# Mus musculus Bromo adjacent homology domain-containing 1 protein (Bahd1) [Q497V6]

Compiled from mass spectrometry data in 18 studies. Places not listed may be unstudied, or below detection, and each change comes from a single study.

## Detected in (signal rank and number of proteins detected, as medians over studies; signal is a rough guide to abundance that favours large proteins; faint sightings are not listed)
* MIN6 cells; rank 2500 of 8300 (1 study)
* induced regulatory T cells; rank 2600 of 3800 (1 study)
* E0771 cells; rank 3500 of 6000 (1 study)
* activated CD4+ T cells; rank 3200 of 4800 (1 study)
* spermatogonia; rank 3200 of 4600 (1 study)
* hepatoma cells; rank 5100 of 8600 (1 study)

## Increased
* anti-IgM (40 h) vs naive — B cells purified from lymph nodes of adult C57BL/6 mice — 2.2x (n=3)
* anti-IgM + anti-CD40 (40 h) vs naive — B cells purified from lymph nodes of adult C57BL/6 mice — 1.8x (n=3)
* wild-type C. rodentium-attached cells (6 dpi) vs uninfected — EpCAM+ colonic epithelial cells sorted from distal colon of C57BL/6 mice — 1.6x (n=3)
* CRM12 C. rodentium-attached cells (6 dpi) vs uninfected — EpCAM+ colonic epithelial cells sorted from distal colon of C57BL/6 mice — 1.9x (n=3)
* CYLD-deficient vs wild-type, day 3 of reprogramming — mouse embryonic fibroblasts and early iPSC colonies during reprogramming with Yamanaka factors — 2x (n=3)
* CYLD-deficient vs wild-type, day 4 of reprogramming — mouse embryonic fibroblasts and early iPSC colonies during reprogramming with Yamanaka factors — 5.7x (n=3)
* day 3 vs day 0 of reprogramming, CYLD-deficient — mouse embryonic fibroblasts and early iPSC colonies during reprogramming with Yamanaka factors — 3.1x (n=3)
* tirapazamine-resistant subline (kept in 5 µM tirapazamine) vs parental line — mouse MH22a hepatoma cells — 1.3x (n=3)
* CpG vs mock — MutuDC dendritic cell line from mouse — 3.6x (n=3)

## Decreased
* activated vs naive — primary B cells from mouse lymph nodes — 1.8x (n=3)
* TLR9 ligand added vs none, in wild-type B cells stimulated with anti-IgM and anti-CD40 — splenic CD23+ B cells from mice, purified and stimulated in vitro — 1.3x (n=4)
* Compound 27 Elovl1 inhibitor (7 days) vs vehicle — membrane fraction of bone marrow cells from INR leukemic mice co-cultured with bone marrow endothelial cells — quantified only in 7 d vehicle (n=3)
* 200 nM halofuginone (5 h) vs untreated, in eIF2α S/S cells — mouse embryonic fibroblasts with wild-type eIF2α (S/S) — 1.3x (n=2)
* zygotene vs leptotene spermatocytes — sorted male germ cells from mouse testis — 3x (n=3)

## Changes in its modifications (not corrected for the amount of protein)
* S121 phosphorylation (Q497V6): insulin (100 nM, 10 min) vs no insulin, in control cells — mouse 3T3-L1 adipocytes differentiated in culture — quantified only in control insulin (n=6)
* S121 phosphorylation (Q497V6): insulin (100 nM, 10 min) vs no insulin, in MPQ-treated cells — mouse 3T3-L1 adipocytes differentiated in culture — quantified only in MPQ insulin (n=4)
* S61 phosphorylation (Q497V6): norepinephrine (30 min) vs untreated — isolated pancreatic islets of mice — 1.7x lower (n=3)
* S8 phosphorylation (Q497V6): HBSS starvation (1 h) vs fed DMEM, in ULK1-re-expressing cells — ULK1/ULK2 double knockout mouse embryonic fibroblasts — 1.7x lower (n=5)